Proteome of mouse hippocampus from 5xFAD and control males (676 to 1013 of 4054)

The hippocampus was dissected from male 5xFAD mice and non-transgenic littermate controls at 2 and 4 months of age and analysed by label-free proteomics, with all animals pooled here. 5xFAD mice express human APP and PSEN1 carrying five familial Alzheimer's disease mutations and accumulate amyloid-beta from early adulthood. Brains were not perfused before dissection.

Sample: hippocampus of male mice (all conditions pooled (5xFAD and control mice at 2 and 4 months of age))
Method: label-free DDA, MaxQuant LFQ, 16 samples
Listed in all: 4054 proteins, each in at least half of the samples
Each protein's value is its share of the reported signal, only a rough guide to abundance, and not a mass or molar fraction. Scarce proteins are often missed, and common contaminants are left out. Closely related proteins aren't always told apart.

Idh2 – Isocitrate dehydrogenase [NADP], mitochondrial [0.024%]
Rapgef2 – Rap guanine nucleotide exchange factor 2 [0.024%]
Synpo – Synaptopodin [0.024%]
Gsta4 – Glutathione S-transferase A4 [0.024%]
Samm50 – Sorting and assembly machinery component 50 homolog [0.024%]
Serpina1a – Alpha-1-antitrypsin 1-1 [0.024%]
Plxna4 – Plexin-A4 [0.024%]
Celf2 – CUGBP, Elav-like family member 2 [0.024%]
Coro2b – Coronin-2B [0.024%]
Rps18 – Small ribosomal subunit protein uS13 [0.023%]
Nipsnap2 – Protein NipSnap homolog 2 [0.023%]
Psmb5 – Proteasome subunit beta type-5 [0.023%]
Nt5dc3 – 5'-nucleotidase domain-containing protein 3 [0.023%]
Ndufab1 – Acyl carrier protein, mitochondrial [0.023%]
Dnm3 – Dynamin-3 [0.023%]
Necap1 – Adaptin ear-binding coat-associated protein 1 [0.023%]
Rpl15 – Large ribosomal subunit protein eL15 [0.023%]
Ube2v1 – Ubiquitin-conjugating enzyme E2 variant 1 [0.023%]
Rpl13 – Large ribosomal subunit protein eL13 [0.023%]
Psma3 – Proteasome subunit alpha type-3 [0.023%]
Syngr3 – Synaptogyrin-3 [0.023%]
Psma6 – Proteasome subunit alpha type-6 [0.023%]
Timm9 – Mitochondrial import inner membrane translocase subunit Tim9 [0.023%]
Ndufa6 – NADH dehydrogenase [ubiquinone] 1 alpha subcomplex subunit 6 [0.023%]
Rps19 – Small ribosomal subunit protein eS19 [0.023%]
L1cam – Neural cell adhesion molecule L1 [0.023%]
Cacna2d1 – Voltage-dependent calcium channel subunit alpha-2/delta-1 [0.023%]
Rps11 – Small ribosomal subunit protein uS17 [0.022%]
Rpn1 – Dolichyl-diphosphooligosaccharide--protein glycosyltransferase subunit 1 [0.022%]
Wdr37 – WD repeat-containing protein 37 [0.022%]
Serbp1 – SERPINE1 mRNA-binding protein 1 [0.022%]
Hnrnpa0 – Heterogeneous nuclear ribonucleoprotein A0 [0.022%]
Aldh6a1 – Methylmalonate-semialdehyde/malonate-semialdehyde dehydrogenase [acylating], mitochondrial [0.022%]
Ivd – Isovaleryl-CoA dehydrogenase, mitochondrial [0.022%]
Ndufb4 – NADH dehydrogenase [ubiquinone] 1 beta subcomplex subunit 4 [0.022%]
Pde1a – Dual specificity calcium/calmodulin-dependent 3',5'-cyclic nucleotide phosphodiesterase 1A [0.022%]
Pgrmc1 – Membrane-associated progesterone receptor component 1 [0.022%]
Rplp0 – Large ribosomal subunit protein uL10 [0.022%]
Psmd1 – 26S proteasome non-ATPase regulatory subunit 1 [0.022%]
Cmpk1 – UMP-CMP kinase [0.022%]
Slc6a11 – Sodium- and chloride-dependent GABA transporter 3 [0.022%]
Dnaja2 – DnaJ homolog subfamily A member 2 [0.022%]
Ndufb10 – NADH dehydrogenase [ubiquinone] 1 beta subcomplex subunit 10 [0.022%]
Ncald – Neurocalcin-delta [0.022%]
Rack1 – Small ribosomal subunit protein RACK1 [0.022%]
Grm3 – Metabotropic glutamate receptor 3 [0.022%]
Cops4 – COP9 signalosome complex subunit 4 [0.022%]
Ckap5 – Cytoskeleton-associated protein 5 [0.022%]
Pacs1 – Phosphofurin acidic cluster sorting protein 1 [0.022%]
Adam22 – Disintegrin and metalloproteinase domain-containing protein 22 [0.022%]
Ptges3 – Prostaglandin E synthase 3 [0.022%]
Rab7a – Ras-related protein Rab-7a [0.022%]
Myl6 – Myosin light polypeptide 6 [0.022%]
Slc4a10 – Sodium-driven chloride bicarbonate exchanger [0.022%]
Pcca – Propionyl-CoA carboxylase alpha chain, mitochondrial [0.022%]
Pip4k2b – Phosphatidylinositol 5-phosphate 4-kinase type-2 beta [0.021%]
Nebl – LIM zinc-binding domain-containing Nebulette [0.021%]
Slc6a1 – Sodium- and chloride-dependent GABA transporter 1 [0.021%]
Arhgap26 – Rho GTPase-activating protein 26 [0.021%]
Gng12 – Guanine nucleotide-binding protein G(I)/G(S)/G(O) subunit gamma-12 [0.021%]
Hadhb – Trifunctional enzyme subunit beta, mitochondrial [0.021%]
Alcam – CD166 antigen [0.021%]
Gars1 – Glycine--tRNA ligase [0.021%]
Macroh2a1 – Core histone macro-H2A.1 [0.021%]
Rpl8 – Large ribosomal subunit protein uL2 [0.021%]
Vps26b – Vacuolar protein sorting-associated protein 26B [0.021%]
Cops2 – COP9 signalosome complex subunit 2 [0.021%]
Vcan – Versican core protein [0.021%]
Epha4 – Ephrin type-A receptor 4 [0.021%]
Myef2 – Myelin expression factor 2 [0.021%]
Nptxr – Neuronal pentraxin receptor [0.021%]
Rpl26 – Large ribosomal subunit protein uL24 [0.021%]
Aqp4 – Aquaporin-4 [0.021%]
Kgd4 – Alpha-ketoglutarate dehydrogenase component 4 [0.021%]
Vps29 – Vacuolar protein sorting-associated protein 29 [0.021%]
Acot13 – Acyl-coenzyme A thioesterase 13 [0.021%]
Atp5f1e – ATP synthase F(1) complex subunit epsilon, mitochondrial [0.021%]
Gpr158 – Metabotropic glycine receptor [0.021%]
Pafah1b2 – Platelet-activating factor acetylhydrolase IB subunit alpha2 [0.021%]
Srgap3 – SLIT-ROBO Rho GTPase-activating protein 3 [0.021%]
Hnrnpr – Heterogeneous nuclear ribonucleoprotein Q [0.021%]
Ak4 – Adenylate kinase 4, mitochondrial [0.021%]
Prps1 – Ribose-phosphate pyrophosphokinase 1 [0.021%]
Afg3l2 – Mitochondrial inner membrane m-AAA protease component AFG3L2 [0.021%]
Ppp1r7 – Protein phosphatase 1 regulatory subunit 7 [0.021%]
Hspa2 – Heat shock-related 70 kDa protein 2 [0.021%]
Acsbg1 – Long-chain-fatty-acid--CoA ligase ACSBG1 [0.021%]
Mecp2 – Methyl-CpG-binding protein 2 [0.021%]
Dync1i1 – Cytoplasmic dynein 1 intermediate chain 1 [0.021%]
Nudc – Nuclear migration protein nudC [0.021%]
Rab3c – Ras-related protein Rab-3C [0.02%]
Etfb – Electron transfer flavoprotein subunit beta [0.02%]
Lrrc7 – Leucine-rich repeat-containing protein 7 [0.02%]
Slc2a3 – Solute carrier family 2, facilitated glucose transporter member 3 [0.02%]
Negr1 – Neuronal growth regulator 1 [0.02%]
Ndufs4 – NADH dehydrogenase [ubiquinone] iron-sulfur protein 4, mitochondrial [0.02%]
Pdcd6ip – Programmed cell death 6-interacting protein [0.02%]
Rpl17 – Large ribosomal subunit protein uL22 [0.02%]
Atp5me – ATP synthase F(0) complex subunit e, mitochondrial [0.02%]
Lrpprc – Leucine-rich PPR motif-containing protein, mitochondrial [0.02%]
Map1lc3a – Microtubule-associated protein 1 light chain 3 alpha [0.02%]
Fkbp4 – Peptidyl-prolyl cis-trans isomerase FKBP4 [0.02%]
Prkar2b – cAMP-dependent protein kinase type II-beta regulatory subunit [0.02%]
Yars1 – Tyrosine--tRNA ligase, cytoplasmic [0.02%]
Rab1b – Ras-related protein Rab-1B [0.02%]
Psip1 – PC4 and SFRS1-interacting protein [0.02%]
Lta4h – Leukotriene A-4 hydrolase [0.02%]
Kif1a – Kinesin-like protein KIF1A [0.02%]
Eprs1 – Bifunctional glutamate/proline--tRNA ligase [0.02%]
Mtcl3 – Microtubule cross-linking factor 3 [0.02%]
Kalrn – Kalirin [0.02%]
Ppfia2 – Liprin-alpha-2 [0.02%]
Abi2 – Abl interactor 2 [0.02%]
Clip1 – CAP-Gly domain-containing linker protein 1 [0.02%]
Purb – Transcriptional regulator protein Pur-beta [0.02%]
Ddx3x/D1Pas1 – ATP-dependent RNA helicase DDX3X [0.02%]
Rps20 – Small ribosomal subunit protein uS10 [0.02%]
Actr3b – Actin-related protein 3B [0.02%]
Gdap1l1 – Ganglioside-induced differentiation-associated protein 1-like 1 [0.02%]
Wipf3 – WAS/WASL-interacting protein family member 3 [0.02%]
Psma5 – Proteasome subunit alpha type-5 [0.02%]
Ndufs8 – NADH dehydrogenase [ubiquinone] iron-sulfur protein 8, mitochondrial [0.02%]
Epn1 – Epsin-1 [0.019%]
Tex2 – Testis-expressed protein 2 [0.019%]
Rap2b – Ras-related protein Rap-2b [0.019%]
Omg – Oligodendrocyte-myelin glycoprotein [0.019%]
Grb2 – Growth factor receptor-bound protein 2 [0.019%]
Khsrp – Far upstream element-binding protein 2 [0.019%]
Ndufv2 – NADH dehydrogenase [ubiquinone] flavoprotein 2, mitochondrial [0.019%]
Iqsec2 – IQ motif and SEC7 domain-containing protein 2 [0.019%]
Rpl10/Rpl10l – Large ribosomal subunit protein uL16 [0.019%]
Ttyh1 – Protein tweety homolog 1 [0.019%]
Tnc – Tenascin [0.019%]
Bpnt1 – 3'(2'),5'-bisphosphate nucleotidase 1 [0.019%]
Clu – Clusterin [0.019%]
Sars1 – Serine--tRNA ligase, cytoplasmic [0.019%]
Echs1 – Enoyl-CoA hydratase, mitochondrial [0.019%]
Pvalb – Parvalbumin alpha [0.019%]
Arhgap1 – Rho GTPase-activating protein 1 [0.019%]
Flot2 – Flotillin-2 [0.019%]
Hsd17b10 – 3-hydroxyacyl-CoA dehydrogenase type-2 [0.019%]
Cdk5 – Cyclin-dependent kinase 5 [0.019%]
Itsn1 – Intersectin-1 [0.019%]
Nptx1 – Neuronal pentraxin-1 [0.019%]
Cndp2 – Cytosolic non-specific dipeptidase [0.019%]
Itpr1 – Inositol 1,4,5-trisphosphate-gated calcium channel ITPR1 [0.019%]
Atp5mk – ATP synthase F(0) complex subunit k, mitochondrial [0.019%]
Wars1 – Tryptophan--tRNA ligase, cytoplasmic [0.019%]
Iars2 – Isoleucine--tRNA ligase, mitochondrial [0.019%]
Mthfd1l – Monofunctional C1-tetrahydrofolate synthase, mitochondrial [0.019%]
Rps7 – Small ribosomal subunit protein eS7 [0.019%]
Esd – S-formylglutathione hydrolase [0.018%]
Etfdh – Electron transfer flavoprotein-ubiquinone oxidoreductase, mitochondrial [0.018%]
Dpp10 – Inactive dipeptidyl peptidase 10 [0.018%]
Rps25 – Small ribosomal subunit protein eS25 [0.018%]
Rps26 – Small ribosomal subunit protein eS26 [0.018%]
Cyb5r3 – NADH-cytochrome b5 reductase 3 [0.018%]
Unc13a – Protein unc-13 homolog A [0.018%]
Psmc4 – 26S proteasome regulatory subunit 6B [0.018%]
Csde1 – Cold shock domain-containing protein E1 [0.018%]
Shank3 – SH3 and multiple ankyrin repeat domains protein 3 [0.018%]
Gk – Glycerol kinase [0.018%]
Cask – Peripheral plasma membrane protein CASK [0.018%]
Ddt – D-dopachrome decarboxylase [0.018%]
Hagh – Hydroxyacylglutathione hydrolase, mitochondrial [0.018%]
Stxbp5 – Syntaxin-binding protein 5 [0.018%]
Camk2g – Calcium/calmodulin-dependent protein kinase type II subunit gamma [0.018%]
Coro1b – Coronin-1B [0.018%]
Cnrip1 – CB1 cannabinoid receptor-interacting protein 1 [0.018%]
Psmd3 – 26S proteasome non-ATPase regulatory subunit 3 [0.018%]
Shank2 – SH3 and multiple ankyrin repeat domains protein 2 [0.018%]
Fam162a – Protein FAM162A [0.018%]
Hprt1 – Hypoxanthine-guanine phosphoribosyltransferase [0.018%]
Grm5 – Metabotropic glutamate receptor 5 [0.018%]
Gsr – Glutathione reductase, mitochondrial [0.018%]
Calb2 – Calretinin [0.018%]
Ociad2 – OCIA domain-containing protein 2 [0.018%]
Wdr47 – WD repeat-containing protein 47 [0.018%]
Ctsb – Cathepsin B [0.018%]
Mt3 – Metallothionein-3 [0.018%]
Mapk3 – Mitogen-activated protein kinase 3 [0.018%]
Camk1d – Calcium/calmodulin-dependent protein kinase type 1D [0.018%]
Apoa1 – Apolipoprotein A-I [0.018%]
Pls3 – Plastin-3 [0.018%]
Map2k4 – Dual specificity mitogen-activated protein kinase kinase 4 [0.018%]
Aifm1 – Apoptosis-inducing factor 1, mitochondrial [0.018%]
Psmd11 – 26S proteasome non-ATPase regulatory subunit 11 [0.018%]
Eea1 – Early endosome antigen 1 [0.018%]
Pygm – Glycogen phosphorylase, muscle form [0.018%]
Lancl2 – LanC-like protein 2 [0.017%]
Ppa1 – Inorganic pyrophosphatase [0.017%]
Rab5a – Ras-related protein Rab-5A [0.017%]
Gna11 – Guanine nucleotide-binding protein subunit alpha-11 [0.017%]
Arl8b – ADP-ribosylation factor-like protein 8B [0.017%]
Ndrg3 – Protein NDRG3 [0.017%]
Hyou1 – Hypoxia up-regulated protein 1 [0.017%]
St13 – Hsc70-interacting protein [0.017%]
Ptprd – Receptor-type tyrosine-protein phosphatase delta [0.017%]
Gnb5 – Guanine nucleotide-binding protein subunit beta-5 [0.017%]
Me1 – NADP-dependent malic enzyme [0.017%]
Pcbp1 – Poly(rC)-binding protein 1 [0.017%]
Cd81 – CD81 antigen [0.017%]
Ndufs7 – NADH dehydrogenase [ubiquinone] iron-sulfur protein 7, mitochondrial [0.017%]
Pals2 – Protein PALS2 [0.017%]
Fus – RNA-binding protein FUS [0.017%]
Agk – Acylglycerol kinase, mitochondrial [0.017%]
Rpl27 – Large ribosomal subunit protein eL27 [0.017%]
Adh5 – Alcohol dehydrogenase class-3 [0.017%]
Cul3 – Cullin-3 [0.017%]
Rps14 – Small ribosomal subunit protein uS11 [0.017%]
Camk2d – calcium/calmodulin-dependent protein kinase [0.017%]
Gpc1 – Glypican-1 [0.017%]
Ntrk3 – NT-3 growth factor receptor [0.017%]
Psmb1 – Proteasome subunit beta type-1 [0.017%]
Rps8 – Small ribosomal subunit protein eS8 [0.017%]
Lancl1 – Glutathione S-transferase LANCL1 [0.017%]
Pdhx – Pyruvate dehydrogenase protein X component, mitochondrial [0.017%]
Clip2 – CAP-Gly domain-containing linker protein 2 [0.017%]
Rgs7 – Regulator of G-protein signaling 7 [0.017%]
Dst – Dystonin [0.017%]
Elavl1 – ELAV-like protein 1 [0.017%]
Scn2b – Sodium channel regulatory subunit beta-2 [0.017%]
Timm10 – Mitochondrial import inner membrane translocase subunit Tim10 [0.017%]
Klc1 – Kinesin light chain 1 [0.017%]
Hnrnpul2 – Heterogeneous nuclear ribonucleoprotein U-like protein 2 [0.017%]
Cse1l – Exportin-2 [0.017%]
Rims1 – Regulating synaptic membrane exocytosis protein 1 [0.017%]
Sipa1l1 – Signal-induced proliferation-associated 1-like protein 1 [0.017%]
Uso1 – General vesicular transport factor p115 [0.017%]
Nup85 – Nuclear pore complex protein Nup85 [0.017%]
Lmnb2 – Lamin-B2 [0.017%]
Nrxn3 – Neurexin-3 [0.017%]
Tst – Thiosulfate sulfurtransferase [0.016%]
Diras2 – GTP-binding protein Di-Ras2 [0.016%]
Cul5 – Cullin-5 [0.016%]
Arfgap1 – ADP-ribosylation factor GTPase-activating protein 1 [0.016%]
Atic – Bifunctional purine biosynthesis protein ATIC [0.016%]
Rpl14 – Large ribosomal subunit protein eL14 [0.016%]
Cenpv – Centromere protein V [0.016%]
Twf2 – Twinfilin-2 [0.016%]
Pcsk1n – ProSAAS [0.016%]
Hras – GTPase HRas [0.016%]
Cdc42bpb – Serine/threonine-protein kinase MRCK beta [0.016%]
Abi1 – Abl interactor 1 [0.016%]
Eif4a1 – Eukaryotic initiation factor 4A-I [0.016%]
Gnaz – Guanine nucleotide-binding protein G(z) subunit alpha [0.016%]
Gdap1 – Ganglioside-induced differentiation-associated protein 1 [0.016%]
Rtcb – RNA-splicing ligase RtcB homolog [0.016%]
Mthfd1 – C-1-tetrahydrofolate synthase, cytoplasmic [0.016%]
Tom1l2 – TOM1-like protein 2 [0.016%]
Stxbp5l – Syntaxin-binding protein 5-like [0.016%]
Mobp – Myelin-associated oligodendrocyte basic protein [0.016%]
Dbnl – Drebrin-like protein [0.016%]
Elob – Elongin-B [0.016%]
Gspt1 – Eukaryotic peptide chain release factor GTP-binding subunit ERF3A [0.016%]
Rps23 – Small ribosomal subunit protein uS12 [0.016%]
Relch – RAB11-binding protein RELCH [0.016%]
Atad3a – ATPase family AAA domain-containing protein 3A [0.016%]
Numbl – Numb-like protein [0.016%]
Uchl3/Uchl4 – Ubiquitin carboxyl-terminal hydrolase isozyme L3 [0.016%]
Hgs – Hepatocyte growth factor-regulated tyrosine kinase substrate [0.016%]
Psmd6 – 26S proteasome non-ATPase regulatory subunit 6 [0.016%]
H3-3a/H3-5 – Histone H3.3 [0.016%]
Atp2b4 – Plasma membrane calcium-transporting ATPase 4 [0.016%]
Ipo5 – Importin-5 [0.016%]
Rab35 – Ras-related protein Rab-35 [0.016%]
Cab39 – Calcium-binding protein 39 [0.015%]
Psmc2 – 26S proteasome regulatory subunit 7 [0.015%]
Ensa – Alpha-endosulfine [0.015%]
Adk – Adenosine kinase [0.015%]
Psmc5 – 26S proteasome regulatory subunit 8 [0.015%]
Sptbn4 – Spectrin beta chain [0.015%]
Abhd12 – Lysophosphatidylserine lipase ABHD12 [0.015%]
Cryab – Alpha-crystallin B chain [0.015%]
Srsf3 – Serine/arginine-rich splicing factor 3 [0.015%]
Dclk2 – Serine/threonine-protein kinase DCLK2 [0.015%]
Ranbp1 – Ran-specific GTPase-activating protein [0.015%]
Psma7 – Proteasome subunit alpha type-7 [0.015%]
Pcp4 – Calmodulin regulator protein PCP4 [0.015%]
Thop1 – Thimet oligopeptidase [0.015%]
Ndrg1 – Protein NDRG1 [0.015%]
Pa2g4 – Proliferation-associated protein 2G4 [0.015%]
Ndufa5 – NADH dehydrogenase [ubiquinone] 1 alpha subcomplex subunit 5 [0.015%]
Rpl12 – Large ribosomal subunit protein uL11 [0.015%]
Agap3 – Arf-GAP with GTPase, ANK repeat and PH domain-containing protein 3 [0.015%]
Strap – Serine-threonine kinase receptor-associated protein [0.015%]
Kiaa0513 – Uncharacterized protein KIAA0513 [0.015%]
Aimp1 – Aminoacyl tRNA synthase complex-interacting multifunctional protein 1 [0.015%]
Grhpr – Glyoxylate reductase/hydroxypyruvate reductase [0.015%]
Cyb5b – Cytochrome b5 type B [0.015%]
Arpc5l – Actin-related protein 2/3 complex subunit 5-like protein [0.015%]
Htt – Huntingtin [0.015%]
Adap1 – ArfGAP with dual PH domains 1 [0.015%]
Ubr4 – E3 ubiquitin-protein ligase UBR4 [0.015%]
Cul2 – Cullin-2 [0.015%]
Cnksr2 – Connector enhancer of kinase suppressor of ras 2 [0.015%]
Huwe1 – E3 ubiquitin-protein ligase HUWE1 [0.015%]
Eif4g1 – Eukaryotic translation initiation factor 4 gamma 1 [0.015%]
Psmc6 – 26S proteasome regulatory subunit 10B [0.015%]
Mark2 – Serine/threonine-protein kinase MARK2 [0.015%]
Ndufb7 – NADH dehydrogenase [ubiquinone] 1 beta subcomplex subunit 7 [0.015%]
Mff – Mitochondrial fission factor [0.015%]
Rpl35a – Large ribosomal subunit protein eL33 [0.015%]
Cds2 – Phosphatidate cytidylyltransferase 2 [0.015%]
Rps12 – Small ribosomal subunit protein eS12 [0.015%]
Crip2 – Cysteine-rich protein 2 [0.015%]
Mink1 – Misshapen-like kinase 1 [0.015%]
Rogdi – Protein rogdi homolog [0.015%]
Ppp2r5d – Serine/threonine-protein phosphatase 2A 56 kDa regulatory subunit [0.015%]
Srp54 – Signal recognition particle subunit SRP54 [0.015%]
Lonp1 – Lon protease homolog, mitochondrial [0.015%]
Cd9 – CD9 antigen [0.015%]
Mtnd5 – NADH-ubiquinone oxidoreductase chain 5 [0.015%]
Ak5 – Adenylate kinase isoenzyme 5 [0.015%]
Ptpa – Serine/threonine-protein phosphatase 2A activator [0.015%]
Eps15l1 – Epidermal growth factor receptor substrate 15-like 1 [0.015%]
Ncam2 – Neural cell adhesion molecule 2 [0.015%]
Prkar2a – cAMP-dependent protein kinase type II-alpha regulatory subunit [0.015%]
Rps15a – Small ribosomal subunit protein uS8 [0.014%]
Khdrbs1 – KH domain-containing, RNA-binding, signal transduction-associated protein 1 [0.014%]
Psmc1 – 26S proteasome regulatory subunit 4 [0.014%]
Gpr37l1 – G-protein coupled receptor 37-like 1 [0.014%]
Pdia4 – Protein disulfide-isomerase A4 [0.014%]
Rdx – Radixin [0.014%]
Cst3 – Cystatin-C [0.014%]
Ntm – Neurotrimin [0.014%]
Ahsa1 – Activator of 90 kDa heat shock protein ATPase homolog 1 [0.014%]
Ubqln2 – Ubiquilin-2 [0.014%]
Rap1gap – Rap1 GTPase-activating protein 1 [0.014%]
Aldh7a1 – Alpha-aminoadipic semialdehyde dehydrogenase [0.014%]
Tln1 – Talin-1 [0.014%]
Txnl1 – Thioredoxin-like protein 1 [0.014%]
Rad23b – UV excision repair protein RAD23 homolog B [0.014%]
Kbtbd11 – Kelch repeat and BTB domain-containing protein 11 [0.014%]
Eloc – Elongin-C [0.014%]
Sfxn1 – Sideroflexin-1 [0.014%]
Tspan7 – Tetraspanin-7 [0.014%]
Blmh – Bleomycin hydrolase [0.014%]